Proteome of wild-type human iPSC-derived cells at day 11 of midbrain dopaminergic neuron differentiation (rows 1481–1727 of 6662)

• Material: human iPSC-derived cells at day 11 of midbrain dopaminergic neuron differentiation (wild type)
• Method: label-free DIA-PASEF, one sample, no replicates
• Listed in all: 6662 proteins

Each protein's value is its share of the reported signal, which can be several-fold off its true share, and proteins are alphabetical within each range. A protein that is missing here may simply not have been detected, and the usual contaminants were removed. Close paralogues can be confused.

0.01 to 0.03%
• ACAT2, Acetyl-CoA acetyltransferase, cytosolic
• ACBD3, Golgi resident protein GCP60
• ACIN1, Apoptotic chromatin condensation inducer in the nucleus
• ACOT13, Acyl-coenzyme A thioesterase 13
• ACSL3, Fatty acid CoA ligase Acsl3
• ADAM10, Disintegrin and metalloproteinase domain-containing protein 10
• ADD2, Beta-adducin
• ADNP, Activity-dependent neuroprotector homeobox protein
• ALDH3A2, Aldehyde dehydrogenase family 3 member A2
• APOE, Apolipoprotein E
• ARID1A, AT-rich interactive domain-containing protein 1A
• ARL8B, ADP-ribosylation factor-like protein 8B
• ASAH1, Acid ceramidase
• ATP1B3, Sodium/potassium-transporting ATPase subunit beta-3
• ATP2B1, Plasma membrane calcium-transporting ATPase 1
• ATP5PB, ATP synthase peripheral stalk subunit b, mitochondrial
• ATP6V0D1, V-type proton ATPase subunit d 1
• ATP6V1D, V-type proton ATPase subunit D
• ATP8A1, Phospholipid-transporting ATPase IA
• BAZ1B, Tyrosine-protein kinase BAZ1B
• BCAM, Basal cell adhesion molecule
• BCS1L, Mitochondrial chaperone BCS1
• BZW2, eIF5-mimic protein 1
• CA14, Carbonic anhydrase 14
• CACNA2D1, Voltage-dependent calcium channel subunit alpha-2/delta-1
• CAMSAP3, Calmodulin-regulated spectrin-associated protein 3
• CAP2, Adenylyl cyclase-associated protein 2
• CARS1, Cysteine--tRNA ligase, cytoplasmic
• CAST, Calpastatin
• CBS, Cystathionine beta-synthase
• CCAR1, Cell division cycle and apoptosis regulator protein 1
• CCDC6, Coiled-coil domain-containing protein 6
• CCDC88A, Girdin
• CDC5L, Cell division cycle 5-like protein
• CDK1, Cyclin-dependent kinase 1
• CDKAL1, Threonylcarbamoyladenosine tRNA methylthiotransferase
• CDKN1C, Cyclin-dependent kinase inhibitor 1C
• CDV3, Protein CDV3 homolog
• CFAP20, Cilia- and flagella-associated protein 20
• CHERP, Calcium homeostasis endoplasmic reticulum protein
• CHID1, Chitinase domain-containing protein 1
• CHMP4A, Charged multivesicular body protein 4a
• CLASP1, CLIP-associating protein 1
• CLTA, Clathrin light chain A
• COL6A3, Collagen alpha-3(VI) chain
• COPE, Coatomer subunit epsilon
• COPG2, Coatomer subunit gamma-2
• CREB1, Cyclic AMP-responsive element-binding protein 1
• CTH, Cystathionine gamma-lyase
• CTNND1, Catenin delta-1
• DAB2IP, Disabled homolog 2-interacting protein
• DDX46, Probable ATP-dependent RNA helicase DDX46
• DHX34, Probable ATP-dependent RNA helicase DHX34
• DHX35, Probable ATP-dependent RNA helicase DHX35
• DIABLO, Diablo IAP-binding mitochondrial protein
• DKC1, H/ACA ribonucleoprotein complex subunit DKC1
• DNAJB1, DnaJ homolog subfamily B member 1
• DNAJC13, DnaJ homolog subfamily C member 13
• DNAJC8, DnaJ homolog subfamily C member 8
• DYNLL2, Dynein light chain 2, cytoplasmic
• EIF2AK4, eIF-2-alpha kinase GCN2
• EIF3D, Eukaryotic translation initiation factor 3 subunit D
• EIF3G, Eukaryotic translation initiation factor 3 subunit G
• EIF3M, Eukaryotic translation initiation factor 3 subunit M
• EPB41L2, Band 4.1-like protein 2
• ERC1, ELKS/Rab6-interacting/CAST family member 1
• ETHE1, Persulfide dioxygenase ETHE1, mitochondrial
• EXOC7, Exocyst complex component 7
• EXOSC7, Exosome complex component RRP42
• FHL1, Four and a half LIM domains protein 1
• FLOT2, Flotillin-2
• FNDC3B, Fibronectin type III domain-containing protein 3B
• FTH1, Ferritin heavy chain
• FTL, Ferritin light chain
• G6PD, Glucose-6-phosphate 1-dehydrogenase
• GATAD2A, Transcriptional repressor p66-alpha
• GGA2, ADP-ribosylation factor-binding protein GGA2
• GNAS, Guanine nucleotide-binding protein G(s) subunit alpha isoforms short
• GNL3, Guanine nucleotide-binding protein-like 3
• GNPNAT1, Glucosamine 6-phosphate N-acetyltransferase
• GOLGA4, Golgin subfamily A member 4
• GPX4, Phospholipid hydroperoxide glutathione peroxidase GPX4
• GRPEL1, GrpE protein homolog 1, mitochondrial
• GSK3A, Glycogen synthase kinase-3 alpha
• GSTM3, Glutathione S-transferase Mu 3
• GTF3C3, General transcription factor 3C polypeptide 3
• GTPBP1, GTP-binding protein 1
• HEXA, Beta-hexosaminidase subunit alpha
• HK1, Hexokinase-1
• HSPB1, Heat shock protein beta-1
• IK, Protein Red
• IKBIP, Inhibitor of nuclear factor kappa-B kinase-interacting protein
• ITGA6, Integrin alpha-6
• ITGB1, Integrin beta-1
• ITPRID2, Protein ITPRID2
• LAMP2, Lysosome-associated membrane glycoprotein 2
• LPCAT1, Lysophosphatidylcholine acyltransferase 1
• LSM12, Protein LSM12
• LUC7L3, Luc7-like protein 3
• MACF1, Microtubule-actin cross-linking factor 1, isoforms 1/2/3/4/5
• MAD1L1, Mitotic spindle assembly checkpoint protein MAD1
• MAD2L1, Mitotic spindle assembly checkpoint protein MAD2A
• MANF, Mesencephalic astrocyte-derived neurotrophic factor
• MAP1S, Microtubule-associated protein 1S
• MAP3K4, Mitogen-activated protein kinase kinase kinase 4
• MCCC2, Methylcrotonoyl-CoA carboxylase beta chain, mitochondrial
• MCTS1, Malignant T-cell-amplified sequence 1
• MED23, Mediator of RNA polymerase II transcription subunit 23
• MKI67, Proliferation marker protein Ki-67
• MVD, Diphosphomevalonate decarboxylase
• MYDGF, Myeloid-derived growth factor
• MYO1B, Unconventional myosin-Ib
• NAXE, NAD(P)H-hydrate epimerase
• NCAM1, Neural cell adhesion molecule 1
• NCBP1, Nuclear cap-binding protein subunit 1
• NCBP2, Nuclear cap-binding protein subunit 2
• NCKAP1, Nck-associated protein 1
• NDUFB1, NADH dehydrogenase [ubiquinone] 1 beta subcomplex subunit 1
• NECAP1, Adaptin ear-binding coat-associated protein 1
• NID1, Nidogen-1
• NME6, Nucleoside diphosphate kinase 6
• NOL4L, Nucleolar protein 4-like
• NOLC1, Nucleolar and coiled-body phosphoprotein 1
• NOS1AP, Carboxyl-terminal PDZ ligand of neuronal nitric oxide synthase protein
• NPC2, NPC intracellular cholesterol transporter 2
• NT5C3A, Cytosolic 5'-nucleotidase 3A
• NTMT1, N-terminal Xaa-Pro-Lys N-methyltransferase 1
• NUDCD1, NudC domain-containing protein 1
• NUP43, Nucleoporin Nup43
• NUP54, Nucleoporin p54
• NXN, Nucleoredoxin
• OPA1, Dynamin-like GTPase OPA1, mitochondrial
• OSBP, Oxysterol-binding protein 1
• P3H1, Prolyl 3-hydroxylase 1
• PAK4, Serine/threonine-protein kinase PAK 4
• PALM, Paralemmin-1
• PBRM1, Protein polybromo-1
• PCCB, Propionyl-CoA carboxylase beta chain, mitochondrial
• PCK2, Phosphoenolpyruvate carboxykinase [GTP], mitochondrial
• PCMT1, Protein-L-isoaspartate(D-aspartate) O-methyltransferase
• PDLIM1, PDZ and LIM domain protein 1
• PDLIM4, PDZ and LIM domain protein 4
• PGM2L1, Glucose 1,6-bisphosphate synthase
• PHKB, Phosphorylase b kinase regulatory subunit beta
• PITPNA, Phosphatidylinositol transfer protein alpha isoform
• PON2, Serum paraoxonase/arylesterase 2
• POR, NADPH--cytochrome P450 reductase
• PPIG, Peptidyl-prolyl cis-trans isomerase G
• PPIH, Peptidyl-prolyl cis-trans isomerase H
• PPP1R7, Protein phosphatase 1 regulatory subunit 7
• PPP1R9B, Neurabin-2
• PREX1, Phosphatidylinositol 3,4,5-trisphosphate-dependent Rac exchanger 1 protein
• PRKCI, Protein kinase C iota type
• PRRC1, Protein PRRC1
• PSMD6, 26S proteasome non-ATPase regulatory subunit 6
• PSMG2, Proteasome assembly chaperone 2
• PTBP2, Polypyrimidine tract-binding protein 2
• QARS1, Glutamine--tRNA ligase
• RAB1A, Ras-related protein Rab-1A
• RAB34, Ras-related protein Rab-34
• RAB8A, Ras-related protein Rab-8A
• RANBP2, E3 SUMO-protein ligase RanBP2
• RANGAP1, Ran GTPase-activating protein 1
• RAP1B, Ras-related protein Rap-1b
• RAP1GDS1, Rap1 GTPase-GDP dissociation stimulator 1
• RARS2, Probable arginine--tRNA ligase, mitochondrial
• RBFOX2, RNA binding protein fox-1 homolog 2
• RBM12, RNA-binding protein 12
• RBM5, RNA-binding protein 5
• RCC1, Regulator of chromosome condensation
• RER1, Protein RER1
• RFC4, Replication factor C subunit 4
• RHEB, GTP-binding protein Rheb
• RIDA, 2-iminobutanoate/2-iminopropanoate deaminase
• RIPOR1, Rho family-interacting cell polarization regulator 1
• ROCK2, Rho-associated protein kinase 2
• RPL36A/RPL36AL, Large ribosomal subunit protein eL42
• RPRD1B, Regulation of nuclear pre-mRNA domain-containing protein 1B
• RTCA, RNA 3'-terminal phosphate cyclase
• S100A11, Protein S100-A11
• SCD, Stearoyl-CoA desaturase
• SDHA, Succinate dehydrogenase [ubiquinone] flavoprotein subunit, mitochondrial
• SEC23A, Protein transport protein Sec23A
• SEC24C, Protein transport protein Sec24C
• SELENOH, Selenoprotein H
• SETD2, Histone-lysine N-methyltransferase SETD2
• SF1, Splicing factor 1
• SH3BP5L, SH3 domain-binding protein 5-like
• SLC12A7, Solute carrier family 12 member 7
• SLC25A6, ADP/ATP translocase 3
• SLIRP, SRA stem-loop-interacting RNA-binding protein, mitochondrial
• SMAD3, Mothers against decapentaplegic homolog 3
• SMAP1, Stromal membrane-associated protein 1
• SMARCA4, SWI/SNF-related matrix-associated actin-dependent regulator of chromatin subfamily A member 4
• SMC3, Structural maintenance of chromosomes protein 3
• SNRNP27, U4/U6.U5 small nuclear ribonucleoprotein 27 kDa protein
• SNW1, SNW domain-containing protein 1
• SNX15, Sorting nexin-15
• SNX3, Sorting nexin-3
• SPCS2, Signal peptidase complex subunit 2
• SRP68, Signal recognition particle subunit SRP68
• SRP72, Signal recognition particle subunit SRP72
• SRPRB, Signal recognition particle receptor subunit beta
• STAT1, Signal transducer and activator of transcription 1-alpha/beta
• STRIP1, Striatin-interacting protein 1
• STX7, Syntaxin-7
• STXBP1, Syntaxin-binding protein 1
• SUGT1, Protein SGT1 homolog
• SUPT5H, Transcription elongation factor SPT5
• TASOR, Protein TASOR
• TERF2IP, Telomeric repeat-binding factor 2-interacting protein 1
• THRAP3, Thyroid hormone receptor-associated protein 3
• THTPA, Thiamine-triphosphatase
• TIA1, Cytotoxic granule associated RNA binding protein TIA1
• TLN1, Talin-1
• TMED2, Transmembrane emp24 domain-containing protein 2
• TMED5, Transmembrane emp24 domain-containing protein 5
• TMEM205, Transmembrane protein 205
• TOMM22, Mitochondrial import receptor subunit TOM22 homolog
• TRAPPC6B, Trafficking protein particle complex subunit 6B
• TRPM4, Transient receptor potential cation channel subfamily M member 4
• TTK, Dual specificity protein kinase TTK
• TUBGCP4, Gamma-tubulin complex component 4
• TUT4, Terminal uridylyltransferase 4
• UBA3, NEDD8-activating enzyme E1 catalytic subunit
• UCHL3, Ubiquitin carboxyl-terminal hydrolase isozyme L3
• UNC119B, Protein unc-119 homolog B
• UNC45A, Protein unc-45 homolog A
• USE1, Vesicle transport protein USE1
• USP39, Ubiquitin carboxyl-terminal hydrolase 39
• USP47, Ubiquitin carboxyl-terminal hydrolase 47
• UTP25, U3 small nucleolar RNA-associated protein 25 homolog
• VAPB, Vesicle-associated membrane protein-associated protein B/C
• VARS1, Valine--tRNA ligase
• VPS35L, VPS35 endosomal protein-sorting factor-like
• VPS8, Vacuolar protein sorting-associated protein 8 homolog
• WASH4P, Putative WAS protein family homolog 4
• WDR18, WD repeat-containing protein 18
• WDR45B, WD repeat domain phosphoinositide-interacting protein 3
• WLS, Protein wntless homolog
• XPOT, Exportin-T
• XPR1, Solute carrier family 53 member 1
• YAP1, Transcriptional coactivator YAP1
• ZC3H7B, Zinc finger CCCH domain-containing protein 7B
• ZNF609, Zinc finger protein 609
• ZNF644, Zinc finger protein 644
• ZRANB2, Zinc finger Ran-binding domain-containing protein 2